C1q domain-containing protein (MGAL_10B042162) in Mytilus galloprovincialis

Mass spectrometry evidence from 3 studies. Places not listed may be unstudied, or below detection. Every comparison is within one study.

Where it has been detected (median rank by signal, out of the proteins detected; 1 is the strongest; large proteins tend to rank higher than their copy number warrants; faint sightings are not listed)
• hemocytes: rank 120 of 1100 (1 study)
• gill: rank 680 of 3600 (1 study)
• oocytes: rank 1300 of 2700 (1 study)